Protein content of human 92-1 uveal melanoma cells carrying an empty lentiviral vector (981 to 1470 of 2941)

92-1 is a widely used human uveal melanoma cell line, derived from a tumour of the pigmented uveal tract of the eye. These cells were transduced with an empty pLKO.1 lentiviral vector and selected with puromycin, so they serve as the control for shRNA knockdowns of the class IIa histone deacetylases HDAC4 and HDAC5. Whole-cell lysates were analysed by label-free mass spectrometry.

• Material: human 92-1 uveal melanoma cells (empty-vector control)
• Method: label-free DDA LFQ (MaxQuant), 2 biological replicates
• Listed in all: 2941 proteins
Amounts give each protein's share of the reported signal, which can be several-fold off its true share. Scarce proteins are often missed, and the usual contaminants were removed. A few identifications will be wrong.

rank,symbol,protein_id,abundance (ppm)
981,SNRPA,P09012,120
982,NUP205,Q92621,120
983,ACAT1,P24752,120
984,DHCR24,Q15392,120
985,MYG1,Q9HB07,120
986,S100A11,P31949,120
987,PSPH,P78330,120
988,METTL13,Q8N6R0,120
989,M6PR,P20645,120
990,TBL3,Q12788,120
991,PGLS,O95336,120
992,ABCB6,Q9NP58,120
993,SUPT6H,Q7KZ85,120
994,ALDH4A1,P30038,120
995,CSTB,P04080,120
996,TUBB3,Q13509,120
997,GLUL,P15104,120
998,NCSTN,Q92542,120
999,AIP,O00170,120
1000,RPL34,P49207,120
1001,NDUFA5,Q16718,120
1002,BLVRB,P30043,120
1003,DNAJA2,O60884,120
1004,CARM1,Q86X55,120
1005,LRRFIP1,Q32MZ4,120
1006,HNRNPA0,Q13151,120
1007,ACO1,P21399,120
1008,TOR1AIP1,Q5JTV8,120
1009,MGST3,O14880,120
1010,KPNA4,O00629,110
1011,SORT1,Q99523,110
1012,NCLN,Q969V3,110
1013,EHD1,Q9H4M9,110
1014,PLCG1,P19174,110
1015,ACAT2,Q9BWD1,110
1016,HSPBP1,Q9NZL4,110
1017,THOC2,Q8NI27,110
1018,BAG2,O95816,110
1019,SLC1A5,Q15758,110
1020,CPVL,Q9H3G5,110
1021,SACM1L,Q9NTJ5,110
1022,MAPK14,Q16539,110
1023,WDR36,Q8NI36,110
1024,BDH2,Q9BUT1,110
1025,PUS7,Q96PZ0,110
1026,AIMP2,Q13155,110
1027,LASP1,Q14847,110
1028,DNAJC7,Q99615,110
1029,ECH1,Q13011,110
1030,SUCLG2,Q96I99,110
1031,MOGS,Q13724,110
1032,PDE12,Q6L8Q7,110
1033,GTF3C5,Q9Y5Q8,110
1034,CD81,P60033,110
1035,CLINT1,Q14677,110
1036,DNMT1,P26358,110
1037,SNX1,Q13596,110
1038,PTCD3,Q96EY7,110
1039,NAPA,P54920,110
1040,MAP1S,Q66K74,110
1041,CTSB,P07858,110
1042,PPM1F,P49593,110
1043,EXOSC10,Q01780,110
1044,NDUFS3,O75489,110
1045,EML4,Q9HC35,110
1046,VPS26A,O75436,110
1047,NOP2,P46087,110
1048,PLOD1,Q02809,110
1049,RPL26,P61254,110
1050,TWF2,Q6IBS0,110
1051,DRG1,Q9Y295,110
1052,LRBA,P50851,110
1053,PURA,Q00577,110
1054,AP2M1,Q96CW1,110
1055,DNAJB11,Q9UBS4,110
1056,PLBD2,Q8NHP8,110
1057,SLC16A1,P53985,110
1058,AP1G1,O43747,110
1059,COX5B,P10606,110
1060,DHX16,O60231,110
1061,NDUFA10,O95299,110
1062,CPSF3,Q9UKF6,110
1063,RPS15,P62841,110
1064,BROX,Q5VW32,110
1065,OGT,O15294,110
1066,CTH,P32929,110
1067,LARP1,Q6PKG0,110
1068,DLAT,P10515,110
1069,SNX5,Q9Y5X3,110
1070,ANKFY1,Q9P2R3,110
1071,RPL38,P63173,110
1072,BLVRA,P53004,110
1073,ILVBL,A1L0T0,110
1074,ACSL4,O60488,110
1075,SLC25A1,P53007,110
1076,GLRX3,O76003,110
1077,PPP2R5E,Q16537,110
1078,ARAP1,Q96P48,100
1079,MAP4,A0A804HKE7,100
1080,ARFGEF1,Q9Y6D6,100
1081,TECR,Q9NZ01,100
1082,GET3,O43681,100
1083,ATP13A1,Q9HD20,100
1084,HMGB3,O15347,100
1085,ALYREF,Q86V81,100
1086,ETFB,P38117,100
1087,SGTA,O43765,100
1088,HNRNPH2,P55795,100
1089,RPLP1,P05386,100
1090,SNRNP70,P08621,100
1091,TMEM43,Q9BTV4,100
1092,TOMM40,O96008,100
1093,AGL,P35573,100
1094,SCRIB,Q14160,100
1095,H2AZ2/H2AZ1,Q71UI9,100
1096,ERH,P84090,100
1097,ROCK1,Q13464,100
1098,UMPS,P11172,100
1099,SRP72,O76094,100
1100,ANK2,A0A5F9ZGS5,100
1101,H3-7,Q5TEC6,100
1102,RPS27,P42677,100
1103,HM13,Q8TCT9,100
1104,UBE4B,O95155,100
1105,SURF4,O15260,100
1106,LRRN4CL,Q8ND94,100
1107,MTAP,Q13126,100
1108,HECTD1,Q9ULT8,100
1109,CAPNS1,P04632,100
1110,SFXN3,Q9BWM7,100
1111,TDRD7,Q8NHU6,99
1112,SLC25A4,P12235,99
1113,AFDN,J3KN01,99
1114,SEC23IP,Q9Y6Y8,99
1115,GMFB,P60983,99
1116,SLC7A8,Q9UHI5,99
1117,IRGQ,Q8WZA9,99
1118,SRM,P19623,98
1119,CUL3,Q13618,98
1120,AMDHD2,Q9Y303,98
1121,SMU1,Q2TAY7,98
1122,H2AC6/H2AC25/H2AC4,Q93077,97
1123,CTPS1,P17812,97
1124,SSBP1,Q04837,97
1125,PPIP5K2,O43314,97
1126,MDN1,Q9NU22,97
1127,GIT1,Q9Y2X7,97
1128,SLC25A24,Q6NUK1,97
1129,LIG1,P18858,97
1130,NUDT21,O43809,96
1131,UNC45A,Q9H3U1,96
1132,POP1,Q99575,96
1133,RPL27,P61353,96
1134,HDAC1,Q13547,96
1135,CTNND1,O60716,96
1136,MYDGF,Q969H8,95
1137,PELP1,Q8IZL8,95
1138,RNF213,Q63HN8,95
1139,SYMPK,Q92797,95
1140,EIF1AX,P47813,95
1141,RNF40,O75150,95
1142,TPD52L2,O43399,95
1143,ZC3HAV1,Q7Z2W4,95
1144,CDC42BPB,Q9Y5S2,94
1145,SARS2,Q9NP81,94
1146,GBA1,P04062,94
1147,EIF3K,Q9UBQ5,94
1148,SRP54,P61011,94
1149,PRPF3,O43395,94
1150,TSFM,P43897,93
1151,CHCHD3,Q9NX63,93
1152,PPP6R3,Q5H9R7,93
1153,HGS,O14964,93
1154,ERLIN2,O94905,93
1155,ADK,P55263,93
1156,ATP6V1D,Q9Y5K8,93
1157,CPOX,P36551,93
1158,SCIN,Q9Y6U3,92
1159,AK1,P00568,92
1160,CELF1,Q92879,92
1161,ITGAV,P06756,92
1162,NDUFB10,O96000,91
1163,TAPBP,O15533,91
1164,SNRPD3,P62318,91
1165,WDR43,Q15061,91
1166,MTOR,P42345,91
1167,ATP5PD,O75947,91
1168,SLIRP,Q9GZT3,91
1169,NDUFA9,Q16795,90
1170,TIMM44,O43615,90
1171,DNAJC3,Q13217,90
1172,RPL28,P46779,90
1173,SWAP70,Q9UH65,90
1174,SEPTIN8,Q92599,90
1175,PDCD6,O75340,90
1176,FDXR,P22570,90
1177,RFC3,P40938,90
1178,TBCE,Q15813,90
1179,THRAP3,Q9Y2W1,90
1180,METTL9,Q9H1A3,90
1181,CHTF18,Q8WVB6,90
1182,CD36,P16671,90
1183,FKBP1A,P62942,90
1184,SNX27,Q96L92,90
1185,SOX10/SOX8,P56693,89
1186,TIAL1,Q01085,89
1187,RRP12,Q5JTH9,89
1188,PSME2,Q9UL46,89
1189,EIF5,P55010,89
1190,LMAN2,Q12907,89
1191,KCNAB2,Q13303,88
1192,AP3M1,Q9Y2T2,88
1193,COPS3,Q9UNS2,88
1194,SDHB,P21912,88
1195,IDH3A,P50213,88
1196,TUBG1/TUBG2,P23258,88
1197,HSD17B11,Q8NBQ5,88
1198,GALE,Q14376,87
1199,PRPF40A,O75400,87
1200,WDR81,Q562E7,87
1201,EWSR1,Q01844,87
1202,GALK1,P51570,87
1203,COPS4,Q9BT78,87
1204,SUCLA2,Q9P2R7,87
1205,LPP,Q93052,86
1206,HSP90AB2P,Q58FF8,86
1207,EIF6,P56537,86
1208,RBM8A,Q9Y5S9,86
1209,ARPC4,P59998,86
1210,RAI14,Q9P0K7,86
1211,ANKHD1,Q8IWZ3,86
1212,CSTF3,Q12996,86
1213,MID1,O15344,86
1214,PLRG1,O43660,85
1215,SEPHS1,P49903,85
1216,BOP1,Q14137,85
1217,ALDH6A1,Q02252,85
1218,DNAJC8,O75937,85
1219,NCAPH,Q15003,85
1220,SQSTM1,Q13501,84
1221,SRPRB,Q9Y5M8,84
1222,OSBP,P22059,84
1223,DHRS7,Q9Y394,84
1224,NHERF1,O14745,84
1225,NSFL1C,Q9UNZ2,84
1226,ARMC6,Q6NXE6,84
1227,DNAJC11,Q9NVH1,84
1228,STK24,Q9Y6E0,83
1229,HEATR1,Q9H583,83
1230,NAE1,Q13564,83
1231,USP9X,Q93008,83
1232,HSDL2,Q6YN16,83
1233,NUDCD1,Q96RS6,83
1234,PDPR,Q8NCN5,83
1235,RFC2,P35250,83
1236,DYNC1LI2,O43237,83
1237,DIAPH1,O60610,83
1238,RDX,P35241,82
1239,GSTK1,Q9Y2Q3,82
1240,DDX20,Q9UHI6,82
1241,GCLC,P48506,82
1242,PPP6C,O00743,82
1243,PITPNB,P48739,82
1244,PIP4K2C,Q8TBX8,82
1245,MICAL1,Q8TDZ2,82
1246,MTPN,P58546,82
1247,TRMT10C,Q7L0Y3,82
1248,MTR,Q99707,82
1249,SEC61A1,P61619,81
1250,MTARC1,Q5VT66,81
1251,SEC22B,O75396,81
1252,WASHC5,Q12768,81
1253,NES,P48681,81
1254,TSPAN10,Q9H1Z9,81
1255,TSNAX,Q99598,81
1256,HAT1,O14929,80
1257,MLEC,Q14165,80
1258,EIF2B4,Q9UI10,80
1259,AP1B1,Q10567,80
1260,FKBP11,Q9NYL4,80
1261,GFUS,Q13630,80
1262,CYB5B,O43169,80
1263,TBCB,Q99426,80
1264,L2HGDH,Q9H9P8,80
1265,GIPC1,O14908,79
1266,GTF3C4,Q9UKN8,79
1267,PAFAH1B1,P43034,79
1268,SAMM50,Q9Y512,79
1269,H2BC21/H2BC11,Q16778,79
1270,PSMD8,P48556,79
1271,POLR2A,P24928,79
1272,U2SURP,O15042,79
1273,NUP88,Q99567,79
1274,SMARCE1,Q969G3,79
1275,TM9SF3,Q9HD45,79
1276,TMOD3,Q9NYL9,79
1277,P3H1,Q32P28,78
1278,CERS2,Q96G23,78
1279,RPS13,P62277,78
1280,PAPSS1,O43252,78
1281,HS1BP3,Q53T59,78
1282,GGCT,O75223,78
1283,DHX36,Q9H2U1,78
1284,INPPL1,O15357,78
1285,ACAD9,Q9H845,78
1286,PREP,P48147,78
1287,PRXL2A,Q9BRX8,78
1288,RFC4,P35249,78
1289,ATP2B1,P20020,78
1290,IDH3B,O43837,77
1291,NUP153,P49790,77
1292,CAT,P04040,77
1293,FECH,P22830,77
1294,SERPINB1,P30740,77
1295,ELAC2,Q9BQ52,77
1296,GPHN,Q9NQX3,76
1297,PSMB3,P49720,76
1298,RAB5B,P61020,76
1299,PRCP,P42785,76
1300,EEA1,Q15075,76
1301,PDCD11,Q14690,76
1302,UBA3,Q8TBC4,76
1303,NUP160,Q12769,76
1304,RBM12,Q9NTZ6,76
1305,FAM120A,Q9NZB2,75
1306,STAT1,P42224,75
1307,DUSP3,P51452,75
1308,GTPBP1,O00178,75
1309,RAD21,O60216,75
1310,DPP7,Q9UHL4,75
1311,ENG,P17813,75
1312,WDR5,P61964,74
1313,RDH11,Q8TC12,74
1314,TNPO3,Q9Y5L0,74
1315,CTSZ,Q9UBR2,74
1316,CLPX,O76031,74
1317,RTN4,Q9NQC3,74
1318,EDF1,O60869,74
1319,PSMB7,Q99436,73
1320,DOCK7,Q96N67,73
1321,PPP1R7,Q15435,73
1322,CTSA,P10619,73
1323,NT5DC1,Q5TFE4,73
1324,HTATSF1,O43719,73
1325,EIF3M,Q7L2H7,73
1326,HGH1,Q9BTY7,73
1327,GEMIN5,Q8TEQ6,73
1328,BAG6,P46379,72
1329,RPA2,P15927,72
1330,UBA5,Q9GZZ9,72
1331,PSMB5,P28074,72
1332,CSTF1,Q05048,72
1333,STXBP6,Q8NFX7,72
1334,SYAP1,Q96A49,72
1335,RPS21,P63220,72
1336,COPE,O14579,72
1337,GSTM3,P21266,72
1338,PAFAH1B2,P68402,72
1339,PMVK,Q15126,71
1340,CUL2,Q13617,71
1341,HMOX2,P30519,71
1342,THUMPD3,Q9BV44,71
1343,GLB1,P16278,71
1344,EIF4E,P06730,71
1345,PFDN2,Q9UHV9,71
1346,CLNS1A,P54105,71
1347,DDI2,Q5TDH0,71
1348,PPT1,P50897,70
1349,EPS8,Q12929,70
1350,PTPN23,Q9H3S7,70
1351,NUP133,Q8WUM0,70
1352,ETHE1,O95571,70
1353,B4DLN1,B4DLN1,70
1354,CAPN2,P17655,70
1355,SNRPN/SNRPB,P63162,70
1356,RENBP,P51606,69
1357,BCCIP,Q9P287,69
1358,SSR3,Q9UNL2,69
1359,EBP,Q15125,69
1360,EMC1,Q8N766,69
1361,ARHGEF7,Q14155,69
1362,CFL2,Q9Y281,69
1363,NXF1,Q9UBU9,69
1364,PNKP,Q96T60,69
1365,DSTN,P60981,69
1366,GRWD1,Q9BQ67,69
1367,ATAD1,Q8NBU5,69
1368,CTNNBL1,Q8WYA6,69
1369,PDP1,Q9P0J1,69
1370,KDM1A,O60341,69
1371,DNAJC2,Q99543,69
1372,PTK7,Q13308,69
1373,AP2A2,O94973,68
1374,DPYSL4,O14531,68
1375,PCDH20,Q8N6Y1,68
1376,NDUFA8,P51970,68
1377,UBE2M,P61081,68
1378,AGPS,O00116,68
1379,TRMT6,Q9UJA5,68
1380,POLR1A,O95602,68
1381,KPNA6,O60684,67
1382,MLANA,Q16655,67
1383,LUC7L3,O95232,67
1384,ACSF2,Q96CM8,67
1385,VPS4A,Q9UN37,67
1386,SPTLC1,O15269,67
1387,SNRPE,P62304,67
1388,NIPSNAP3A,Q9UFN0,67
1389,PGM3,O95394,67
1390,TAOK3,Q9H2K8,67
1391,IGF2BP2,Q9Y6M1,67
1392,RAP2B,P61225,67
1393,LACTB2,Q53H82,66
1394,ZFR,Q96KR1,66
1395,PLEKHA5,Q9HAU0,66
1396,THUMPD1,Q9NXG2,66
1397,PRKG1,Q13976,66
1398,ATP6V1G1,O75348,66
1399,ABRACL,Q9P1F3,66
1400,RPL23A,P62750,66
1401,UQCRFS1/UQCRFS1P1,P47985,66
1402,UFD1,Q92890,66
1403,GTF3C1,Q12789,65
1404,ADD1,P35611,65
1405,CLTA,P09496,65
1406,GFM2,Q969S9,65
1407,NRBP1,Q9UHY1,65
1408,ARPC3,O15145,65
1409,M0QYT0,M0QYT0,64
1410,TMX1,Q9H3N1,64
1411,EXOC4,Q96A65,64
1412,SNU13,P55769,64
1413,COPG2,Q9UBF2,64
1414,MMS19,Q96T76,64
1415,CPSF1,Q10570,64
1416,DPP9,Q86TI2,64
1417,RPS23,P62266,64
1418,ATXN2L,Q8WWM7,64
1419,SOAT1,P35610,64
1420,NOC4L,Q9BVI4,64
1421,VBP1,P61758,63
1422,RAB32,Q13637,63
1423,RAVER1,Q8IY67,63
1424,RBMX,P38159,63
1425,CD63,P08962,63
1426,NOLC1,Q14978,63
1427,NEK9,Q8TD19,63
1428,MRPL37,Q9BZE1,63
1429,POLB,P06746,63
1430,EPS15L1,Q9UBC2,62
1431,NUP107,P57740,62
1432,VAPA,Q9P0L0,62
1433,EIF2B5,Q13144,62
1434,WDR11,Q9BZH6,62
1435,MAN2B1,O00754,62
1436,RRM1,P23921,62
1437,SEL1L,Q9UBV2,62
1438,PABPN1,Q86U42,62
1439,RTRAF,Q9Y224,62
1440,FERMT2,Q96AC1,61
1441,MAPK3,P27361,61
1442,PRKAR2A,P13861,61
1443,DDAH2,O95865,61
1444,GLMP,Q8WWB7,61
1445,CSNK2A2,P19784,61
1446,RELA,Q04206,61
1447,UBLCP1,Q8WVY7,61
1448,GBF1,Q92538,60
1449,VPS45,Q9NRW7,60
1450,ATP5ME,P56385,60
1451,SLFN5,Q08AF3,60
1452,PON2,Q15165,60
1453,NUTF2,P61970,60
1454,GCDH,Q92947,60
1455,PYCR2,Q96C36,60
1456,RPL29,P47914,60
1457,RAD23B,P54727,59
1458,CHID1,Q9BWS9,59
1459,DDX47,Q9H0S4,59
1460,CRKL,P46109,59
1461,KPNA3,O00505,59
1462,SLC4A2,P04920,59
1463,GAA,P10253,58
1464,ATL3,Q6DD88,58
1465,FAHD1,Q6P587,58
1466,SLC7A1,P30825,58
1467,CPD,O75976,58
1468,CD2AP,Q9Y5K6,58
1469,MIPEP,Q99797,58
1470,TBL2,Q9Y4P3,58